## RNA-independent partners of GFP-tagged SNA-3 in Caenorhabditis elegans embryo extract

SNA-3 is a nematode-specific nuclear protein with three NADAR domains and is required for SL1 trans-splicing. GFP-tagged SNA-3, expressed from its own gene locus, was pulled down with anti-GFP nanobody beads, and plain agarose beads served as the control. The embryonic extract was first digested with RNase A and T1 so that only contacts not bridged by RNA would remain.

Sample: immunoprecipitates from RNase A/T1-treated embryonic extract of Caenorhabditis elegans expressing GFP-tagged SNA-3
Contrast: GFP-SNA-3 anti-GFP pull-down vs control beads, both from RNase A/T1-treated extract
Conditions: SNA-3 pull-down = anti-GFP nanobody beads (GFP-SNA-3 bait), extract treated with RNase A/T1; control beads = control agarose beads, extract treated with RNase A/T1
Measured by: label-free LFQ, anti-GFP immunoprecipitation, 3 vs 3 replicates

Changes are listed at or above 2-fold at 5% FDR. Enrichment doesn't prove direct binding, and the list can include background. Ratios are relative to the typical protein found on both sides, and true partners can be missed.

Of 1146 proteins compared, 1 was enriched.

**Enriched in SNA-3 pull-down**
gene	protein	fold change	same direction in	q
sna-3	NADAR domain-containing protein	63x	3/3	6e-06

After RNA digestion, SNA-3 itself is the one protein passing the strict enrichment test, and SNR-2 no longer does. This suggests that some of its associations in untreated extract depend on RNA, while others may be too weak to pass this threshold.